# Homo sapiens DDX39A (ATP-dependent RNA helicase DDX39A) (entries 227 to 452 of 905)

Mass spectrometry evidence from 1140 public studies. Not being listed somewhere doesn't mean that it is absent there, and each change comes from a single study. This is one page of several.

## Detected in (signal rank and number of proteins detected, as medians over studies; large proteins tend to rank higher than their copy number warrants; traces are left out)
  Huh7 cells; no. 1200 of 7000 (12 studies, middle half 770 to 1800)
  KG-1 cells; no. 1100 of 6000 (1 study)
  iPSC-derived astrocytes; no. 1200 of 6800 (3 studies, 380 to 2200)
  HUVEC; no. 1300 of 7500 (4 studies, 130 to 2200)
  WM239A cells; no. 1300 of 7200 (1 study)
  DKFZ-BT40 cells; no. 1100 of 5600 (1 study)
  monocytes; no. 810 of 3000 (3 studies, 550 to 1300)
  MKL-1 cells (Homo sapiens with Merkel cell polyomavirus); no. 940 of 3900 (1 study)
  SUM159PT cells; no. 1100 of 5600 (5 studies, 580 to 1500)
  EGI-1 cells; no. 1100 of 5800 (1 study)
  T-ALL cells; no. 1000 of 4800 (2 studies, 970 to 1100)
  N/TERT keratinocytes; no. 1000 of 4700 (1 study)
  RKO cells; no. 1100 of 5200 (9 studies, middle half 1000 to 1400)
  olfactory neuroepithelial cells; no. 820 of 2900 (1 study)
  NB4 cells; no. 1100 of 4900 (2 studies, 800 to 1300)
  conventional CD4+ T cells; no. 830 of 3000 (1 study)
  osteosarcoma cells; no. 1300 of 7100 (1 study)
  SUP-T1 cells; no. 800 of 2700 (2 studies, 660 to 930)
  induced pluripotent stem cells; no. 1300 of 7200 (17 studies, middle half 1100 to 1800)
  CuFi-5 cells; no. 930 of 3700 (1 study)
  pancreatic stellate cells; no. 1000 of 4200 (1 study)
  SW480 cells; no. 1300 of 6700 (8 studies, middle half 450 to 1700)
  PC-3 and PC-3M cells; no. 800 of 2600 (1 study)
  H1299 cells; no. 1200 of 5900 (2 studies, 960 to 1400)
  H1975 cells; no. 860 of 3000 (1 study)
  BT40 cells; no. 1100 of 4600 (1 study)
  SK-HEP-1 cells; no. 950 of 3600 (1 study)
  EOL-1 cells; no. 1200 of 5900 (1 study)
  CD3+ T cells; no. 880 of 3100 (1 study)
  QBI-293 cells; no. 1300 of 7000 (1 study)
  umbilical vein endothelial cells; no. 1000 of 4100 (6 studies, 360 to 2600)
  DLD-1 cells; no. 1000 of 3800 (9 studies, middle half 590 to 1300)
  Panc-1 cells; no. 1200 of 5300 (7 studies, 970 to 1800)
  Hs 578T cells; no. 1200 of 5600 (2 studies, 180 to 2200)
  COR-L24 cells; no. 1500 of 8500 (1 study)
  lung microvascular endothelial cells; no. 1100 of 4600 (1 study)
  pancreatic neuroendocrine neoplasm; no. 1400 of 7000 (1 study)
  CD8+ T cells; no. 860 of 2800 (2 studies, 800 to 920)
  T47D cells; no. 1100 of 4300 (8 studies, middle half 610 to 1700)
  SD-1 cells; no. 1200 of 5700 (1 study)
  sperm; no. 1100 of 4500 (4 studies, 960 to 1400)
  HPNE cells; no. 1200 of 4900 (1 study)
  H1792 cells; no. 890 of 2900 (1 study)
  MNT-1 cells; no. 1300 of 5800 (2 studies, 1200 to 1300)
  iPSC-derived cardiomyocytes; no. 1300 of 6200 (5 studies, 940 to 1800)
  RCC4 cells; no. 1300 of 6300 (1 study)
  giant cell tumor of bone cells; no. 1400 of 7000 (1 study)
  Huh1 cells; no. 1300 of 5900 (2 studies, 420 to 2200)
  circulating osteoprogenitor cells; no. 910 of 2900 (1 study)
  NBL-S cells; no. 1100 of 3900 (1 study)
  thyroid; no. 800 of 2200 (1 study)
  blastocyst; no. 1300 of 5800 (1 study)
  chronic lymphocytic leukemia cells; no. 1100 of 3800 (3 studies, 970 to 1100)
  PEER cells; no. 1000 of 3400 (1 study)
  U2OS cells; no. 1200 of 4800 (18 studies, middle half 1000 to 1900)
  neuroblastoma cells; no. 680 of 1600 (3 studies, 510 to 760)
  A549 cells; no. 1400 of 6200 (27 studies, middle half 960 to 1900)
  CD4+CCR6+ T cells; no. 1200 of 5000 (1 study)
  MFM223 and MDA-MB-231 cells; no. 1500 of 6900 (1 study)
  SCC13 cells; no. 1200 of 4400 (1 study)
  H1688 cells; no. 810 of 2200 (1 study)
  A549 cells (Homo sapiens with Influenza B virus); no. 1300 of 5300 (1 study)
  LM3 cells; no. 1300 of 5300 (1 study)
  PLB-985 cells; no. 1400 of 5900 (1 study)
  WPMY-1 cells; no. 980 of 3100 (1 study)
  cancer cell lines; no. 1500 of 6900 (2 studies, 1200 to 1700)
  Huh7 cells (Homo sapiens with Poliovirus); no. 750 of 1800 (1 study)
  293T cells; no. 1300 of 5400 (2 studies, 610 to 2000)
  HepAD38 cells; no. 1200 of 4400 (1 study)
  SW1990 cells; no. 1500 of 7000 (1 study)
  colorectal cancer organoids; no. 1400 of 6200 (3 studies, 120 to 1700)
  PNT1A cells; no. 1300 of 5300 (1 study)
  HD-MB03 cells; no. 1200 of 4300 (2 studies, 420 to 1900)
  T24 cells; no. 1200 of 4400 (4 studies, 170 to 1300)
  neural progenitor cells; no. 1500 of 7300 (3 studies, 620 to 2200)
  MDA-MB-468 cells; no. 1400 of 5600 (5 studies, 690 to 2200)
  HPAF-II cells; no. 1300 of 4900 (1 study)
  occipital cortex; no. 1100 of 3800 (1 study)
  colorectal tumor; no. 1300 of 5100 (4 studies, 540 to 1900)
  A431/CCKBR cells; no. 1100 of 3500 (1 study)
  HMC3 cells; no. 1600 of 8200 (1 study)
  fibroblasts (Homo sapiens with Human betaherpesvirus 5); no. 1500 of 6900 (1 study)
  Huh7 cells (Homo sapiens with Dengue virus); no. 780 of 1800 (1 study)
  MDA-MB-231-LM2 cells; no. 1400 of 5600 (1 study)
  ERα-CALUX cells; no. 1300 of 4700 (1 study)
  head and neck squamous cell carcinoma tumor; no. 1800 of 9200 (1 study)
  MCF10A cells; no. 1400 of 5600 (9 studies, middle half 1200 to 1600)
  SK-MEL-28 cells; no. 1600 of 7000 (2 studies, 1400 to 1800)
  umbilical cord blood; no. 870 of 2200 (1 study)
  HCT116 cells; no. 1300 of 4900 (33 studies, middle half 980 to 1700)
  OE33 cells; no. 1300 of 4600 (2 studies, 960 to 1600)
  macrophages; no. 1100 of 3600 (2 studies, 320 to 1900)
  SW480 and SW620 cells; no. 1100 of 3700 (1 study)
  U251 cells; no. 1400 of 5400 (3 studies, 240 to 1400)
  iPSC-derived neurons; no. 1600 of 6800 (6 studies, 590 to 3200)
  Huh-7 Lunet cells; no. 990 of 2700 (1 study)
  A549-ACE2 cells; no. 1400 of 5700 (3 studies, 880 to 1500)
  medulloblastoma; no. 1700 of 7700 (2 studies, 1100 to 2300)
  SK-N-BE(2) cells; no. 1600 of 6600 (2 studies, 760 to 2400)
  Ewing sarcoma xenograft tumors (Homo sapiens with Mus musculus); no. 1400 of 5600 (1 study)
  A549-ACE2 cells (Homo sapiens with Severe acute respiratory syndrome coronavirus 2); no. 1500 of 5700 (3 studies, 900 to 1500)
  SNU-C5 cells (Homo sapiens with Escherichia coli); no. 1800 of 9100 (1 study)
  UMRC-2 cells; no. 950 of 2400 (1 study)
  mammary epithelial and breast cancer cell lines; no. 1300 of 4300 (1 study)
  T-REx-293 cells; no. 1400 of 5200 (1 study)
  A2780 cells; no. 1700 of 7600 (2 studies, 1200 to 2200)
  LN-18 cells; no. 930 of 2300 (1 study)
  MO3.13 cells; no. 870 of 2000 (3 studies, 180 to 1000)
  A1847 cells; no. 1300 of 4400 (1 study)
  seminal vesicle; no. 840 of 1800 (1 study)
  liver spheroids; no. 750 of 1500 (1 study)
  HFFF-TERT fibroblasts; no. 1600 of 6900 (2 studies, 850 to 2400)
  anus; no. 1000 of 2600 (1 study)
  SNU-423 cells; no. 1600 of 6600 (1 study)
  synovial fibroblasts; no. 700 of 1300 (2 studies, 110 to 1300)
  SK-BR-3 cells; no. 1500 of 5600 (3 studies, 1100 to 3500)
  bone marrow leukemic blasts; no. 920 of 2200 (1 study)
  HFFF-TERT fibroblasts (Homo sapiens with Vaccinia virus); no. 1700 of 6900 (2 studies, 870 to 2400)
  low-grade serous ovarian carcinoma cell lines; no. 1500 of 5500 (1 study)
  HFF-1 cells; no. 1500 of 5400 (3 studies, 200 to 2900)
  LS1034 cells; no. 1800 of 7900 (1 study)
  MDA-MB-436 cells; no. 810 of 1600 (1 study)
  22Rv1 cells; no. 1400 of 5200 (7 studies, 590 to 2200)
  MM6 cells; no. 1500 of 5900 (1 study)
  SET-2 cells; no. 1500 of 5900 (1 study)
  H292 cells; no. 820 of 1700 (1 study)
  peripheral blood mononuclear cells; no. 1600 of 6300 (3 studies, 390 to 1700)
  A549 cells (Homo sapiens with Simian adenovirus Y25 with Severe acute respiratory syndrome coronavirus 2); no. 1600 of 6400 (1 study)
  embryonic stem cells; no. 1700 of 7100 (6 studies, 510 to 2500)
  parietal cortex; no. 1200 of 3700 (1 study)
  SNU-C5 cells; no. 1800 of 8000 (1 study)
  induced neurons; no. 1700 of 6700 (4 studies, 1000 to 2600)
  KM12 cells; no. 1500 of 5500 (2 studies, 740 to 2300)
  thrombus; no. 720 of 1200 (1 study)
  HCC1937 cells; no. 1300 of 4100 (1 study)
  OCI-Ly1 cells; no. 1800 of 7900 (1 study)
  RD cells (Homo sapiens with Enterovirus A71); no. 1000 of 2600 (1 study)
  frontal lobe; no. 1100 of 3000 (1 study)
  HFFF-TERT fibroblasts (Homo sapiens with Human betaherpesvirus 5); no. 1700 of 7000 (2 studies, 1300 to 2100)
  renal proximal tubular epithelial cells; no. 1800 of 7500 (1 study)
  DKFZ-BT66 cells; no. 1600 of 5700 (1 study)
  LX-2 cells; no. 1800 of 7300 (2 studies, 1500 to 2000)
  Flp-In T-REx 293 cells; no. 1900 of 8300 (1 study)
  adipose-derived stem cells; no. 1200 of 3100 (1 study)
  OKF6/TERT1 cells; no. 1300 of 4100 (1 study)
  H1944 cells; no. 1100 of 2700 (1 study)
  cancer-associated fibroblasts; no. 1700 of 6700 (2 studies, 230 to 3200)
  Mono-Mac-6 cells; no. 1600 of 6000 (1 study)
  BJ-5ta cells; no. 1700 of 6400 (1 study)
  OCI-AML3 cells; no. 1400 of 4300 (3 studies, 380 to 2300)
  PL-21 cells; no. 1600 of 5700 (1 study)
  A549-hACE2 cells; no. 1700 of 6700 (1 study)
  A549-hACE2 cells (Homo sapiens with Severe acute respiratory syndrome coronavirus 2); no. 1700 of 6700 (1 study)
  293T cells (Homo sapiens with Severe acute respiratory syndrome coronavirus 2); no. 1800 of 7600 (1 study)
  OECM-1 cells; no. 1700 of 6700 (1 study)
  A549 cells (Homo sapiens with Influenza A virus); no. 1800 of 7100 (4 studies, 1500 to 2000)
  SeAx cells; no. 1300 of 3500 (1 study)
  SaOS-2 cells; no. 1600 of 5400 (2 studies, 1500 to 1700)
  LGG275 astrocytoma cells; no. 1600 of 5300 (1 study)
  monocyte-derived macrophages; no. 1500 of 5000 (8 studies, middle half 1100 to 1800)
  appendix; no. 960 of 2000 (1 study)
  PL45 cells; no. 1100 of 2500 (1 study)
  SNU-475 cells; no. 690 of 1000 (1 study)
  skeletal muscle; no. 1100 of 2700 (3 studies, 1100 to 1500)
  AML cells; no. 1600 of 5700 (3 studies, 160 to 1800)
  HBEC3-KT cells; no. 1500 of 4600 (1 study)
  iPSC-derived cardiac cells; no. 1800 of 6800 (1 study)
  Huh7 cells (Homo sapiens with Zika virus); no. 940 of 1800 (1 study)
  SKM-1 cells; no. 1700 of 6000 (1 study)
  ME-1 cells; no. 1700 of 5800 (1 study)
  PANC-1 and stellate cell co-culture; no. 1000 of 2200 (1 study)
  iPS cells; no. 1300 of 3400 (5 studies, 120 to 1600)
  BEAS-2B cells; no. 1600 of 5100 (2 studies, 1100 to 2100)
  enteroids; no. 1800 of 6300 (1 study)
  tumor pericytes; no. 1700 of 5600 (1 study)
  Burkitt lymphoma tumor; no. 1600 of 4900 (1 study)
  kidney; no. 1000 of 2000 (4 studies, 570 to 3100)
  TT cells; no. 2000 of 8100 (1 study)
  stratum corneum; no. 1300 of 3500 (1 study)
  OE19 cells; no. 1300 of 3200 (1 study)
  cerebral organoids; no. 1600 of 5100 (8 studies, middle half 1400 to 2200)
  NLF cells; no. 1400 of 3600 (1 study)
  liver metastasis; no. 1900 of 7000 (1 study)
  bone marrow mesenchymal stem cells; no. 1900 of 7100 (1 study)
  AsPC-1 cells; no. 1500 of 4000 (3 studies, 950 to 1700)
  B cells; no. 1600 of 4900 (2 studies, 1200 to 2000)
  keratinocytes; no. 1500 of 4200 (5 studies, 1400 to 2200)
  glioma stem cells; no. 1900 of 7000 (3 studies, 1400 to 2900)
  CD8+ T cell clones; no. 1200 of 2800 (1 study)
  OCI-AML2 cells; no. 1700 of 5200 (2 studies, 1200 to 2100)
  skeletal muscle fibers; no. 1100 of 2400 (1 study)
  RS4;11 cells; no. 1800 of 5800 (1 study)
  H441 cells; no. 2000 of 7600 (3 studies, 1300 to 3100)
  lymph node; no. 1100 of 2000 (1 study)
  SK-N-SH cells (Homo sapiens with West Nile virus); no. 1300 of 3200 (1 study)
  osteoblasts; no. 2000 of 7100 (1 study)
  brain endothelial cells; no. 2200 of 8500 (1 study)
  NCI-H838 cells; no. 1300 of 3100 (1 study)
  pancreatic duct-like organoids; no. 1700 of 5200 (2 studies, 1400 to 2000)
  C-28/I2 cells; no. 1500 of 3800 (1 study)
  glioblastoma stem cells; no. 1300 of 2900 (2 studies, 1200 to 1400)
  HMEC-1 cells; no. 1400 of 3300 (1 study)
  neuroepithelial stem cells; no. 1400 of 3200 (1 study)
  RC-K8 cells; no. 2100 of 7800 (1 study)
  bone marrow mesenchymal progenitor cells; no. 1400 of 3500 (1 study)
  HaCaT cells (Homo sapiens with Human alphaherpesvirus 1); no. 1800 of 5800 (1 study)
  H4 neuroglioma cells; no. 1400 of 3500 (1 study)
  RT-112 cells; no. 1200 of 2600 (2 studies, 1200 to 1300)
  brain; no. 1700 of 5100 (2 studies, 1300 to 2200)
  GP2d cells; no. 1900 of 6200 (1 study)
  meibomian gland carcinoma cells; no. 1500 of 3800 (1 study)
  dermal fibroblasts; no. 1900 of 5900 (5 studies, 180 to 2200)
  TIG-3 cells; no. 2000 of 6700 (1 study)
  SK-N-SH cells (Homo sapiens with Japanese encephalitis virus); no. 1400 of 3200 (1 study)
  SU.86.86 cells; no. 2200 of 7900 (1 study)
  melanoma; no. 1900 of 6100 (2 studies, 230 to 3600)
  MDA-MB-415 cells; no. 1600 of 4000 (1 study)
  Ishikawa cells; no. 1800 of 5400 (2 studies, 120 to 3500)
  B-ALL cells; no. 1100 of 1800 (1 study)
  temporal lobe; no. 1500 of 3800 (1 study)
  SU-DIPGXIII cells; no. 1300 of 2600 (1 study)
  SUIT-2 cells; no. 1200 of 2300 (2 studies, 1000 to 1400)
  renal proximal tubular epithelial cells (Homo sapiens with BK polyomavirus); no. 2200 of 7500 (1 study)
  SUIT-2.028 cells; no. 1100 of 1700 (1 study)
  RPE1 cells; no. 1700 of 4600 (3 studies, 880 to 2100)
  NT2-D1 cells; no. 1800 of 4800 (1 study)